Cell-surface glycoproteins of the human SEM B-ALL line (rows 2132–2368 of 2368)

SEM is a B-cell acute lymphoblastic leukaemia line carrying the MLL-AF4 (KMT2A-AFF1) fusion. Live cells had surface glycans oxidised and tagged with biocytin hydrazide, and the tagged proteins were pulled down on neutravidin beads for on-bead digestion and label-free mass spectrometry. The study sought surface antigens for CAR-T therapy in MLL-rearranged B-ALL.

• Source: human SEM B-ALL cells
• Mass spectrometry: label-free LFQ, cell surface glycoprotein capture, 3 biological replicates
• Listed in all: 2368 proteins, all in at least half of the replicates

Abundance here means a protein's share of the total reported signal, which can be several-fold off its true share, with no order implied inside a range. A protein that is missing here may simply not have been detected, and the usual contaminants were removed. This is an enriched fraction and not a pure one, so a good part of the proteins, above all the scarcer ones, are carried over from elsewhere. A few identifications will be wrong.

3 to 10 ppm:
• AASDHPPT (L-aminoadipate-semialdehyde dehydrogenase-phosphopantetheinyl transferase) [Q9NRN7]; usual location: cytoplasm and cytosol
• ABCF3 (ATP-binding cassette sub-family F member 3) [Q9NUQ8]
• ACBD3 (Golgi resident protein GCP60) [Q9H3P7]; usual location: Golgi and mitochondrion
• ACOX1 (Peroxisomal acyl-coenzyme A oxidase 1) [Q15067]; usual location: peroxisome
• ADI1 (Acireductone dioxygenase) [Q9BV57]; usual location: cytoplasm and nucleus
• ADRM1 (Proteasomal ubiquitin receptor ADRM1) [Q16186]; usual location: cytoplasm and nucleus
• ALKBH5 (RNA demethylase ALKBH5) [Q6P6C2]; usual location: nucleus
• ALYREF (THO complex subunit 4) [Q86V81]; usual location: nucleus and cytoplasm
• AP1G1 (AP-1 complex subunit gamma-1) [O43747]; usual location: Golgi and cytoplasmic vesicle
• API5 (Apoptosis inhibitor 5) [Q9BZZ5]; usual location: nucleus and cytoplasm
• APOBEC3C (DNA dC->dU-editing enzyme APOBEC-3C) [Q9NRW3]; usual location: nucleus and cytoplasm
• ARFGAP2 (ADP-ribosylation factor GTPase-activating protein 2) [Q8N6H7]; usual location: cytoplasm and Golgi
• ARHGAP1 (Rho GTPase-activating protein 1) [Q07960]; usual location: cytoplasm
• ARHGAP30 (Rho GTPase-activating protein 30) [Q7Z6I6]; usual location: cytoplasmic vesicle
• ARMC6 (Armadillo repeat-containing protein 6) [Q6NXE6]
• ARPC3 (Actin-related protein 2/3 complex subunit 3) [O15145]; usual location: cytoplasm and cytoskeleton
• ASS1 (Argininosuccinate synthase) [P00966]; usual location: cytoplasm and cytosol
• ATAD5 (ATPase family AAA domain-containing protein 5) [Q96QE3]; usual location: nucleus
• ATP2A3 (Sarcoplasmic/endoplasmic reticulum calcium ATPase 3) [Q93084]; usual location: nucleus and endoplasmic reticulum
• ATP5IF1 (ATPase inhibitor, mitochondrial) [Q9UII2]; usual location: mitochondrion
• ATP5MF (ATP synthase F(0) complex subunit f, mitochondrial) [P56134]; usual location: mitochondrion
• ATP6AP2 (Renin receptor) [O75787]; usual location: endoplasmic reticulum and lysosome
• ATP6V1B2 (V-type proton ATPase subunit B, brain isoform) [P21281]; usual location: apical cell membrane and melanosome
• B4GALT7 (Beta-1,4-galactosyltransferase 7) [Q9UBV7]; usual location: Golgi
• BASP1 (Brain acid soluble protein 1) [P80723]; usual location: cell membrane and cell projection
• BCL11A (BCL11 transcription factor A) [Q9H165]; usual location: cytoplasm and nucleus
• BID (BH3-interacting domain death agonist) [P55957]; usual location: cytoplasm and mitochondrion
• C1orf43 (Protein C1orf43) [Q9BWL3]; usual location: membrane and Golgi
• CD83 (CD83 antigen) [Q01151]; usual location: membrane
• CDK12 (Cyclin-dependent kinase 12) [Q9NYV4]; usual location: nucleus
• CDK4 (Cyclin-dependent kinase 4) [P11802]; usual location: cytoplasm and nucleus
• CDK9 (Cyclin-dependent kinase 9) [P50750]; usual location: nucleus and cytoplasm
• CDKN2AIP (CDKN2A-interacting protein) [Q9NXV6]; usual location: nucleus and nucleoplasm
• CDS2 (Phosphatidate cytidylyltransferase 2) [O95674]; usual location: endoplasmic reticulum
• CHD2 (Chromodomain-helicase-DNA-binding protein 2) [O14647]; usual location: nucleus
• CHERP (Calcium homeostasis endoplasmic reticulum protein) [Q8IWX8]; usual location: cytoplasm and perinuclear region
• CHORDC1 (Cysteine and histidine-rich domain-containing protein 1) [Q9UHD1]
• CHST14 (Carbohydrate sulfotransferase 14) [Q8NCH0]; usual location: Golgi
• CHTOP (Chromatin target of PRMT1 protein) [Q9Y3Y2]; usual location: nucleus and nucleolus
• CHUK (Inhibitor of nuclear factor kappa-B kinase subunit alpha) [O15111]; usual location: cytoplasm and nucleus
• CKAP2 (Cytoskeleton-associated protein 2) [Q8WWK9]; usual location: cytoplasm and cytoskeleton
• CLCN6 (H(+)/Cl(-) exchange transporter 6) [P51797]; usual location: late endosome membrane
• CMSS1 (Protein CMSS1) [Q9BQ75]
• COPZ1 (Coatomer subunit zeta-1) [P61923]; usual location: cytoplasm and Golgi
• CORO7 (Coronin-7) [P57737]; usual location: Golgi and cytoplasmic vesicle
• CPOX (Oxygen-dependent coproporphyrinogen-III oxidase, mitochondrial) [P36551]; usual location: mitochondrion
• CRTAP (Cartilage-associated protein) [O75718]; usual location: secreted and extracellular space
• CSNK2A2 (Casein kinase II subunit alpha') [P19784]; usual location: nucleus and cytoplasm
• CTDP1 (RNA polymerase II subunit A C-terminal domain phosphatase) [Q9Y5B0]; usual location: nucleus and cytoplasm
• CUL2 (Cullin-2) [Q13617]; usual location: nucleus
• DCP1A (mRNA-decapping enzyme 1A) [Q9NPI6]; usual location: cytoplasm and p-body
• DECR2 (Peroxisomal 2,4-dienoyl-CoA reductase [(3E)-enoyl-CoA-producing]) [Q9NUI1]; usual location: peroxisome
• DHFR (Dihydrofolate reductase) [P00374]; usual location: mitochondrion and cytoplasm
• DHRS7 (Dehydrogenase/reductase SDR family member 7) [Q9Y394]; usual location: endoplasmic reticulum
• DIAPH2 (Protein diaphanous homolog 2) [O60879]; usual location: cytoplasm and cytosol
• DIDO1 (Death-inducer obliterator 1) [Q9BTC0]; usual location: cytoplasm and nucleus
• DISP1 (Protein dispatched homolog 1) [Q96F81]; usual location: membrane
• DMAP1 (DNA methyltransferase 1-associated protein 1) [Q9NPF5]; usual location: nucleus and cytoplasm
• DNAAF5 (Dynein axonemal assembly factor 5) [Q86Y56]; usual location: cytoplasm and dynein axonemal particle
• DNAJC5 (DnaJ homolog subfamily C member 5) [Q9H3Z4]; usual location: cytoplasm and cytosol
• DTYMK (Thymidylate kinase) [P23919]
• ECM1 (Extracellular matrix protein 1) [Q16610]; usual location: secreted and extracellular space
• EEFSEC (Selenocysteine-specific elongation factor) [P57772]; usual location: cytoplasm and nucleus
• EIF2B2 (Translation initiation factor eIF2B subunit beta) [P49770]; usual location: cytoplasm and cytosol
• EIF3M (Eukaryotic translation initiation factor 3 subunit M) [Q7L2H7]; usual location: cytoplasm
• EIF4A2 (Eukaryotic initiation factor 4A-II) [Q14240]
• ELMO1 (Engulfment and cell motility protein 1) [Q92556]; usual location: cytoplasm and cell membrane
• ENDOD1 (Endonuclease domain-containing 1 protein) [O94919]; usual location: secreted
• ERCC2 (General transcription and DNA repair factor IIH helicase subunit XPD) [P18074]; usual location: nucleus and cytoplasm
• ETF1 (Eukaryotic peptide chain release factor subunit 1) [P62495]; usual location: cytoplasm
• EXOC2 (Exocyst complex component 2) [Q96KP1]; usual location: midbody and midbody ring
• EXOSC6 (Exosome complex component MTR3) [Q5RKV6]; usual location: cytoplasm and nucleus
• FAM210A (Protein FAM210A) [Q96ND0]; usual location: membrane and mitochondrion
• FAM98B (Protein FAM98B) [Q52LJ0]; usual location: nucleus and cytoplasm
• FASTKD1 (FAST kinase domain-containing protein 1, mitochondrial) [Q53R41]; usual location: mitochondrion
• FCF1 (rRNA-processing protein FCF1 homolog) [Q9Y324]; usual location: nucleus and nucleolus
• FRG1 (Protein FRG1) [Q14331]; usual location: nucleus and cajal body
• FZD3 (Frizzled-3) [Q9NPG1]; usual location: membrane and cell membrane
• GFM1 (Elongation factor G, mitochondrial) [Q96RP9]; usual location: mitochondrion
• GMIP (GEM-interacting protein) [Q9P107]
• GNAZ (Guanine nucleotide-binding protein G(z) subunit alpha) [P19086]; usual location: membrane
• GNPAT (Dihydroxyacetone phosphate acyltransferase) [O15228]; usual location: peroxisome
• GPS1 (COP9 signalosome complex subunit 1) [Q13098]; usual location: cytoplasm and nucleus
• GSDMA (Gasdermin-A) [Q96QA5]; usual location: cytoplasm and perinuclear region
• GSR (Glutathione reductase, mitochondrial) [P00390]; usual location: mitochondrion and cytoplasm
• GTF3C1 (General transcription factor 3C polypeptide 1) [Q12789]; usual location: nucleus
• GTPBP10 (GTP-binding protein 10) [A4D1E9]; usual location: nucleus and nucleolus
• HARS2 (Histidine--tRNA ligase, mitochondrial) [P49590]; usual location: mitochondrion
• HERC5 (E3 ISG15--protein ligase HERC5) [Q9UII4]; usual location: cytoplasm and perinuclear region
• HSPA13 (Heat shock 70 kDa protein 13) [P48723]; usual location: microsome and endoplasmic reticulum
• ICMT (Protein-S-isoprenylcysteine O-methyltransferase) [O60725]; usual location: endoplasmic reticulum
• ILK (Scaffold protein ILK) [Q13418]; usual location: cell junction and focal adhesion
• INO80 (Chromatin-remodeling ATPase INO80) [Q9ULG1]; usual location: cytoplasm and nucleus
• IRF4 (Interferon regulatory factor 4) [Q15306]; usual location: nucleus and cytoplasm
• ISG15 (Ubiquitin-like protein ISG15) [P05161]; usual location: cytoplasm and secreted
• ITPA (Inosine triphosphate pyrophosphatase) [Q9BY32]; usual location: cytoplasm
• ITPRIP (Inositol 1,4,5-trisphosphate receptor-interacting protein) [Q8IWB1]; usual location: cell membrane and nucleus
• JAM3 (Junctional adhesion molecule C) [Q9BX67]; usual location: cell membrane and cell junction
• KAT8 (Histone acetyltransferase KAT8) [Q9H7Z6]; usual location: nucleus and chromosome
• KIAA0319L (Dyslexia-associated protein KIAA0319-like protein) [Q8IZA0]; usual location: cytoplasmic granule membrane and Golgi
• KIF4A/KIF4B (Chromosome-associated kinesin KIF4A) [O95239]; usual location: nucleus and cytoplasm
• KNOP1 (Lysine-rich nucleolar protein 1) [Q1ED39]; usual location: nucleus and nucleolus
• L2HGDH (L-2-hydroxyglutarate dehydrogenase, mitochondrial) [Q9H9P8]; usual location: mitochondrion
• LANCL1 (Glutathione S-transferase LANCL1) [O43813]; usual location: cytoplasm and cell membrane
• LARP4 (La-related protein 4) [Q71RC2]; usual location: cytoplasm and stress granule
• LARS2 (Leucine--tRNA ligase, mitochondrial) [Q15031]; usual location: mitochondrion
• LDLRAD4 (Low-density lipoprotein receptor class A domain-containing protein 4) [O15165]; usual location: early endosome membrane
• LGALS7 (Galectin-7) [P47929]; usual location: cytoplasm and nucleus
• LIMD1 (LIM domain-containing protein 1) [Q9UGP4]; usual location: cytoplasm and nucleus
• LPXN (Leupaxin) [O60711]; usual location: cytoplasm and cell junction
• LRCH1 (Leucine-rich repeat and calponin homology domain-containing protein 1) [Q9Y2L9]; usual location: cytoplasm
• LRRC1 (Leucine-rich repeat-containing protein 1) [Q9BTT6]; usual location: cytoplasm and membrane
• LRRC57 (Leucine-rich repeat-containing protein 57) [Q8N9N7]; usual location: membrane
• MAEA (E3 ubiquitin-protein transferase MAEA) [Q7L5Y9]; usual location: cytoplasm and nucleus
• MAGOHB/MAGOH (Protein mago nashi homolog 2) [Q96A72]; usual location: nucleus
• MDH1 (Malate dehydrogenase, cytoplasmic) [P40925]; usual location: cytoplasm and cytosol
• MEAK7 (MTOR-associated protein MEAK7) [Q6P9B6]; usual location: membrane and cytoplasm
• MFSD6 (Major facilitator superfamily domain-containing protein 6) [Q6ZSS7]; usual location: membrane
• MRPL17 (Large ribosomal subunit protein bL17m) [Q9NRX2]; usual location: mitochondrion
• MRPL18 (Large ribosomal subunit protein uL18m) [Q9H0U6]; usual location: mitochondrion
• MRPS14 (Small ribosomal subunit protein uS14m) [O60783]; usual location: mitochondrion
• MRPS21 (Small ribosomal subunit protein bS21m) [P82921]; usual location: mitochondrion
• MRPS28 (Small ribosomal subunit protein bS1m) [Q9Y2Q9]; usual location: mitochondrion
• MRTO4 (mRNA turnover protein 4 homolog) [Q9UKD2]; usual location: nucleus and nucleolus
• NAPA (Alpha-soluble NSF attachment protein) [P54920]; usual location: cell membrane
• NCBP1 (Nuclear cap-binding protein subunit 1) [Q09161]; usual location: nucleus and cytoplasm
• NEMP1 (Nuclear envelope integral membrane protein 1) [O14524]; usual location: nucleus
• NLRX1 (NLR family member X1) [Q86UT6]; usual location: mitochondrion
• NOC4L (Nucleolar complex protein 4 homolog) [Q9BVI4]; usual location: nucleus and nucleolus
• NOL10 (Nucleolar protein 10) [Q9BSC4]; usual location: nucleus and nucleolus
• NOL11 (Nucleolar protein 11) [Q9H8H0]; usual location: nucleus and nucleolus
• NRBP1 (Nuclear receptor-binding protein) [Q9UHY1]; usual location: cytoplasm and cell cortex
• NSD3 (Histone-lysine N-methyltransferase NSD3) [Q9BZ95]; usual location: nucleus and chromosome
• NUB1 (NEDD8 ultimate buster 1) [Q9Y5A7]; usual location: nucleus
• NUSAP1 (Nucleolar and spindle-associated protein 1) [Q9BXS6]; usual location: cytoplasm and nucleus
• OGFR (Opioid growth factor receptor) [Q9NZT2]; usual location: cytoplasm and nucleus
• OGT (UDP-N-acetylglucosamine--peptide N-acetylglucosaminyltransferase 110 kDa subunit) [O15294]; usual location: nucleus and cytoplasm
• PAFAH1B1 (Platelet-activating factor acetylhydrolase IB subunit beta) [P43034]; usual location: cytoplasm and cytoskeleton
• PCMTD2 (Protein-L-isoaspartate O-methyltransferase domain-containing protein 2) [Q9NV79]; usual location: cytoplasm
• PELO (Protein pelota homolog) [Q9BRX2]; usual location: cytoplasm
• PHF8 (Histone lysine demethylase PHF8) [Q9UPP1]; usual location: nucleus and nucleolus
• PHLPP1 (PH domain leucine-rich repeat-containing protein phosphatase 1) [O60346]; usual location: cytoplasm and membrane
• PIGU (GPI-anchor transamidase component PIGU) [Q9H490]; usual location: endoplasmic reticulum
• PIK3C3 (Phosphatidylinositol 3-kinase catalytic subunit type 3) [Q8NEB9]; usual location: midbody and late endosome
• PIK3R4 (Phosphoinositide 3-kinase regulatory subunit 4) [Q99570]; usual location: late endosome and cytoplasmic vesicle
• PLIN3 (Perilipin-3) [O60664]; usual location: lipid droplet and endosome membrane
• PML (Protein PML) [P29590]; usual location: nucleus and nucleoplasm
• POGLUT3 (Protein O-glucosyltransferase 3) [Q7Z4H8]; usual location: endoplasmic reticulum
• PPIG (Peptidyl-prolyl cis-trans isomerase G) [Q13427]; usual location: nucleus
• PPP4R1 (Serine/threonine-protein phosphatase 4 regulatory subunit 1) [Q8TF05]
• PRDX5 (Peroxiredoxin-5, mitochondrial) [P30044]; usual location: mitochondrion and cytoplasm
• PRIM1 (DNA primase small subunit) [P49642]
• PRORP (Mitochondrial ribonuclease P catalytic subunit) [O15091]; usual location: mitochondrion
• PSMA1 (Proteasome subunit alpha type-1) [P25786]; usual location: cytoplasm and nucleus
• PSMA4 (Proteasome subunit alpha type-4) [P25789]; usual location: cytoplasm and nucleus
• PSMB2 (Proteasome subunit beta type-2) [P49721]; usual location: cytoplasm and nucleus
• PSMD12 (26S proteasome non-ATPase regulatory subunit 12) [O00232]
• PSMD4 (26S proteasome non-ATPase regulatory subunit 4) [P55036]
• PSMD7 (26S proteasome non-ATPase regulatory subunit 7) [P51665]
• PSMD8 (26S proteasome non-ATPase regulatory subunit 8) [P48556]
• PWP2 (Periodic tryptophan protein 2 homolog) [Q15269]; usual location: nucleus and nucleolus
• QRICH1 (Transcriptional regulator QRICH1) [Q2TAL8]; usual location: nucleus and cytoplasm
• RABL3 (Rab-like protein 3) [Q5HYI8]
• RAP1GDS1 (Rap1 GTPase-GDP dissociation stimulator 1) [P52306]; usual location: cytoplasm and cytosol
• RAPGEF6 (Rap guanine nucleotide exchange factor 6) [Q8TEU7]; usual location: cytoplasm and cell membrane
• RBM28 (RNA-binding protein 28) [Q9NW13]; usual location: nucleus and nucleolus
• RBM8A (RNA-binding protein 8A) [Q9Y5S9]; usual location: nucleus and cytoplasm
• RBMX2 (RNA-binding motif protein, X-linked 2) [Q9Y388]; usual location: nucleus
• RCC1 (Regulator of chromosome condensation) [P18754]; usual location: nucleus and chromosome
• RCL1 (RNA 3'-terminal phosphate cyclase-like protein) [Q9Y2P8]; usual location: nucleus and nucleolus
• ROCK1 (Rho-associated protein kinase 1) [Q13464]; usual location: cytoplasm and cytoskeleton
• RPP30 (Ribonuclease P protein subunit p30) [P78346]; usual location: nucleus and nucleolus
• RRP15 (RRP15-like protein) [Q9Y3B9]
• RSBN1 (Lysine-specific demethylase 9) [Q5VWQ0]; usual location: nucleus
• RSF1 (Remodeling and spacing factor 1) [Q96T23]; usual location: nucleus
• RSRC2 (Arginine/serine-rich coiled-coil protein 2) [Q7L4I2]
• RUSF1 (RUS family member 1) [Q96GQ5]; usual location: membrane
• SCAF4 (SR-related and CTD-associated factor 4) [O95104]; usual location: nucleus
• SERPINB1 (Leukocyte elastase inhibitor) [P30740]; usual location: secreted and cytoplasm
• SLC12A9 (Solute carrier family 12 member 9) [Q9BXP2]; usual location: cell membrane and lysosome
• SLC16A7 (Monocarboxylate transporter 2) [O60669]; usual location: cell membrane and basolateral cell membrane
• SLC2A9 (Solute carrier family 2, facilitated glucose transporter member 9) [Q9NRM0]; usual location: cell membrane and basolateral cell membrane
• SLC35E1 (Solute carrier family 35 member E1) [Q96K37]; usual location: membrane
• SLCO4A1 (Solute carrier organic anion transporter family member 4A1) [Q96BD0]; usual location: cell membrane
• SP1 (Transcription factor Sp1) [P08047]; usual location: nucleus and cytoplasm
• SRP54 (Signal recognition particle subunit SRP54) [P61011]; usual location: nucleus and cytoplasm
• SSR3 (Translocon-associated protein subunit gamma) [Q9UNL2]; usual location: endoplasmic reticulum
• ST3GAL1 (CMP-N-acetylneuraminate-beta-galactosamide-alpha-2,3-sialyltransferase 1) [Q11201]; usual location: Golgi and secreted
• STIM2 (Stromal interaction molecule 2) [Q9P246]; usual location: endoplasmic reticulum
• STK4 (Serine/threonine-protein kinase 4) [Q13043]; usual location: cytoplasm and nucleus
• SUCLA2 (Succinate--CoA ligase [ADP-forming] subunit beta, mitochondrial) [Q9P2R7]; usual location: mitochondrion
• SYK (Tyrosine-protein kinase SYK) [P43405]; usual location: cell membrane and cytoplasm
• TASOR (Protein TASOR) [Q9UK61]; usual location: nucleus and chromosome
• THOC5 (THO complex subunit 5) [Q13769]; usual location: nucleus and cytoplasm
• TMEM126B (Complex I assembly factor TMEM126B, mitochondrial) [Q8IUX1]; usual location: mitochondrion
• TMEM167A (Protein kish-A) [Q8TBQ9]; usual location: Golgi
• TMEM192 (Transmembrane protein 192) [Q8IY95]; usual location: lysosome and late endosome
• TMUB1 (Transmembrane and ubiquitin-like domain-containing protein 1) [Q9BVT8]; usual location: membrane and postsynaptic cell membrane
• TOLLIP (Toll-interacting protein) [Q9H0E2]; usual location: cytoplasm and endosome
• TPX2 (Targeting protein for Xklp2) [Q9ULW0]; usual location: nucleus and cytoplasm
• TRMT1L (tRNA (guanine(27)-N(2))-dimethyltransferase) [Q7Z2T5]; usual location: nucleus and nucleolus
• TXNL1 (Thioredoxin-like protein 1) [O43396]; usual location: cytoplasm and nucleus
• UBAP2L (Ubiquitin-associated protein 2-like) [Q14157]; usual location: nucleus and chromosome
• UBE2L6 (Ubiquitin/ISG15-conjugating enzyme E2 L6) [O14933]
• UCHL5 (Ubiquitin carboxyl-terminal hydrolase isozyme L5) [Q9Y5K5]; usual location: cytoplasm and nucleus
• UGDH (UDP-glucose 6-dehydrogenase) [O60701]
• USP14 (Ubiquitin carboxyl-terminal hydrolase 14) [P54578]; usual location: cytoplasm and cell membrane
• WDR36 (WD repeat-containing protein 36) [Q8NI36]; usual location: nucleus and nucleolus
• WDR70 (WD repeat-containing protein 70) [Q9NW82]
• XRN1 (5'-3' exoribonuclease 1) [Q8IZH2]; usual location: cytoplasm
• ZBTB24 (Zinc finger and BTB domain-containing protein 24) [O43167]; usual location: nucleus
• ZFP91 (E3 ubiquitin-protein ligase ZFP91) [Q96JP5]; usual location: nucleus
• ZKSCAN8 (Zinc finger protein with KRAB and SCAN domains 8) [Q15776]; usual location: nucleus
• ZNF644 (Zinc finger protein 644) [Q9H582]; usual location: nucleus
• ZNF740 (Zinc finger protein 740) [Q8NDX6]; usual location: nucleus
• ZNF770 (Zinc finger protein 770) [Q6IQ21]; usual location: nucleus
• ZRANB2 (Zinc finger Ran-binding domain-containing protein 2) [O95218]; usual location: nucleus

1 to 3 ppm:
• ATP6V1C1 (V-type proton ATPase subunit C 1) [P21283]; usual location: cytoplasmic vesicle and secretory vesicle
• CCDC28B (Coiled-coil domain-containing protein 28B) [Q9BUN5]; usual location: cytoplasm and cytoskeleton
• CNOT10 (CCR4-NOT transcription complex subunit 10) [Q9H9A5]; usual location: cytoplasm and nucleus
• COG3 (Conserved oligomeric Golgi complex subunit 3) [Q96JB2]; usual location: Golgi
• FSCN1 (Fascin) [Q16658]; usual location: cytoplasm and cytosol
• JMJD1C (Probable JmjC domain-containing histone demethylation protein 2C) [Q15652]; usual location: nucleus
• LPP (Lipoma-preferred partner) [Q93052]; usual location: nucleus and cytoplasm
• MAP7D3 (MAP7 domain-containing protein 3) [Q8IWC1]; usual location: cytoplasm and cytoskeleton
• MEMO1 (Protein MEMO1) [Q9Y316]
• PHKB (Phosphorylase b kinase regulatory subunit beta) [Q93100]; usual location: cell membrane
• PLEC (Plectin) [Q15149]; usual location: cytoplasm and cytoskeleton
• RPRD1A (Regulation of nuclear pre-mRNA domain-containing protein 1A) [Q96P16]; usual location: nucleus
• RTF2 (Replication termination factor 2) [Q9BY42]; usual location: chromosome
• SLC25A33/SLC25A36 (Solute carrier family 25 member 33) [Q9BSK2]; usual location: mitochondrion
• SMAD4 (Mothers against decapentaplegic homolog 4) [Q13485]; usual location: cytoplasm and nucleus
• SUGT1 (Protein SGT1 homolog) [Q9Y2Z0]; usual location: cytoplasm and nucleus
• TPD52 (Tumor protein D52) [P55327]
• UTP14A/UTP14C (U3 small nucleolar RNA-associated protein 14 homolog A) [Q9BVJ6]; usual location: nucleus and nucleolus
• XPNPEP3 (Xaa-Pro aminopeptidase 3) [Q9NQH7]; usual location: mitochondrion and cytoplasm
• ZNF217 (Zinc finger protein 217) [O75362]; usual location: nucleus